== SLC12A6, Solute carrier family 12 member 6, Sus scrofa ==

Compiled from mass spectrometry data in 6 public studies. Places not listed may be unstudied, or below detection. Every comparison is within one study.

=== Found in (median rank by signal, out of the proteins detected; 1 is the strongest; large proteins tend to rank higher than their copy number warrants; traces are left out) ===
stomach fundus — rank 960 of 2400 (1 study)
stomach pylorus — rank 1800 of 3000 (1 study)
duodenum — rank 2000 of 3500 (1 study)
ileum — rank 2000 of 3300 (1 study)
proximal colon — rank 2100 of 3500 (1 study)
anterior pituitary cells — rank 3500 of 6400 (1 study)
pancreas — rank 3700 of 6500 (2 studies, 3000 to 4400)
pancreatic ductal organoids — rank 4200 of 8300 (1 study)

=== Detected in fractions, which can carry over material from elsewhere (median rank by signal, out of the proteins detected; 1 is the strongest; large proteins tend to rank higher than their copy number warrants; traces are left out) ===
gastric parietal cells, stimulation-associated vesicles — rank 310 of 2400 (1 study)
gastric parietal cells, tubulovesicles — rank 430 of 2400 (1 study)